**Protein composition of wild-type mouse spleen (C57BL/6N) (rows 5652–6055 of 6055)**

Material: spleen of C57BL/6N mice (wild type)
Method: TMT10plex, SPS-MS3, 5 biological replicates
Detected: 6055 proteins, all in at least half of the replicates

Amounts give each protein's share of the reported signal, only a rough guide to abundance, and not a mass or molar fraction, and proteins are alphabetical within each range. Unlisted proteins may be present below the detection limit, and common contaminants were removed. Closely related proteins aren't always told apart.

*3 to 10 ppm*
4930522L14Rik
A0A0G2JEA5
Aatk
Abhd17b
Adap2
Aldh1a2
Aldh1a3
Alkbh6
Arhgef5
Atg4b
Atp1b3
Atp9b
Bcl3
Bdp1
Bltp3a
Bmpr2
Bnip2
Brms1
Bst1
Camk2a
Capn7
Casz1
Ccdc80
Cdc42ep2
Cdc42ep3
Cdh4
Cdkal1
Cep97
Chuk
Ciao2a
Dcun1d2
Dph5
Dtnb
Dtx1
Ebf1/Ebf2/Ebf3
Enpp5
F11r
Fbxo30
Fgd6
Fhip2a
Fibp
Fiz1
Gpr107
Gtpbp10
Heatr1
Helz
Herc2
Hivep2
Hmmr
Hps1
Hsdl1
Htt
Itih5
Kif22
Manba
Map3k4
Mapkap1
Mettl15
Mib2
Mif4gd
Mms19
Mtrr
Nelfcd
Nf1
Nmrk1
Nos3
Nrgn
Nsun4
Paox
Paqr9
Pars2
Pcdh7
Pde3a
Pde4b
Pitpnc1
Plekhm1
Pofut2
Polr3e
Ppp4c
Ptpn14
Pwp2
Rapgef2
Reep3
Rims3
Rnf166
Scarf2
Sh2d2a
Stap2
Stx3
Svbp
Tada1
Taf5
Tmem260
Tmem35a
Tmx2
Trim10
Trmt44
Trpm2
Ttc17
Usp6nl
Vps13b
Vps39
Vps51
Wwc2
Yju2b
Zkscan3

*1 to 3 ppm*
1110065P20Rik
2700097O09Rik
5730455P16Rik
Abcd1
Abhd6
Abi2
Acd
Acot1
Acsl3
Adarb1
Afap1
Ago3
Agtpbp1
Aktip
Anapc2
Ankrd27
Ankrd52
Ano5
Arhgap42
Atg101
Atg13
B3gat3
Bach2
Bahd1
Bltp2
C1qtnf1
Ccdc167
Ccdc85c
Ccnt2
Ccp110
Cd68
Cd7
Cdc20
Cdc42bpg
Cdca5
Cdh6
Cdt1
Cenpp
Cep295
Cep83
Cfap298
Chn2
Clk4
Cln5
Cnot11
Comtd1
Cr1l
Custos
Cyp2ab1
Cyp4b1
Cyth2
D3Ertd751e
Ddhd2
Ddx49
Dennd2a
Depdc5
Dgkh
Dhrsx
Dhx57
Dmwd
Dnajc21
Dnajc25
Dph7
Dtx3
Dus2
Dxo
Ebag9
Edem3
Egfl7
Eif2s3y
Epg5
Ephb4
Ercc3
Eurl
Exoc3l2
F13b
Fam171a2
Fam210b
Fam222b
Fgd4
Fmn1
Fndc3b
Fnta
Galnt7
Garre1
Gcsam
Gfra2
Gm55359
Gorasp1
Gpatch2
Gprasp1
Grpel2
Gtpbp8
Hcfc2
Hgfac
Hira
Hmbox1
Hsf3
Ighv1-62-2
Igkv6-23
Igkv7-33
Il2rg
Il36g
Ilvbl
Iqsec2
Isoc2b
Itm2b
Jmjd6
Kank4
Kansl1
Katna1
Kdm2b
Kdm7a
Kif20b
Klhl9
Las1l
Lmf2
Lrif1
Lrrc75a
Lsm11
Lurap1l
Ly6c2/Ly6c1
Lzts2
Maco1
Maf1
Map3k11
Maskbp3
Mast3
Mcph1
Med14
Med19
Mettl17
Mgam
Minpp1
Mob3a
Mtch1
Myo10
Nab1
Nadsyn1
Nbas
Nbea
Nbr1
Ncdn
Ndst1
Neil2
Nek3
Nfam1
Nfasc
Nfxl1
Nopchap1
Notch2
Nrip1
Nup160
Ofd1
Olfml3
Osbpl3
Osbpl7
Parp12
Pcdhgc3
Pced1b/Pced1a
Pde3b
Pde8a
Pglyrp2
Pibf1
Pign
Pik3cg
Pla2g4c
Pla2g6
Plekhh2
Plekhm2
Plxnc1
Pnkd
Poc1b
Poli
Polr1b
Ppp1r9a
Ppp2r5e
Ppp4r3b
Prkce
Prkci
Prkd3
Psmg3
Ptprb
Ptprs
Q8BN57 Protein C3orf33 homolog
Rab43
Rbm41
Rimoc1
Riok2
Rnf14
Rnf187
Rnf6
Rpusd3
Rwdd2b
Saa1
Scmh1
Selenop
Selenow
Sergef
Sft2d3
Sgpp1
Shq1
Siae
Siglec10
Slc25a39
Slc9a6
Slco2b1
Slit3
Snx24
Snx33
Sparcl1
Spata13
Spic
Spon1
Spp2
Sun1
Supt3
Taok2
Tatdn2
Tbkbp1
Tbxas1
Tecrl
Tef
Ticrr
Timeless
Tipin
Tmem120a
Tmem131
Tpbgl
Tpcn1
Tpst1
Trak2
Trappc10
Trappc3
Trim35
Trio
Tstd3
Ttc7a
Ttyh3
Ube2g1
Usp24
Vinac1
Vnn1
Vps52
Wdr47
Wdr75
Whamm
Yes1
Zbed3
Zbtb21
Zbtb4
Zc3h6
Znf296
Znf394
Znf516
Znf609
Znf668
Znrf2

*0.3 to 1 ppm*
Aff3
Arhgef40
Atpaf2
Atxn7l2
Cbfa2t2
Cd6
Cog8
Col16a1
Eepd1
Entr1
Fem1aa/Fem1al
Gm7694
Gorab
Gpbp1l1
Ina
Itgb1bp1
Kif20a
Lrrc8d
Mplkip
Pms1
Pnliprp2
Polm
Rnf168
Slfn2
Snapc1
Sox17
Sphk2
Tcf7l2
Tm9sf2
Tmem176b
Tmem51
Tnrc6a
Ube2f/Ube2fb
Ube3c
Vcf1

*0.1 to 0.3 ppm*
Bicd1
Mpv17l2
Neurl4
Tnpo2
Tsen15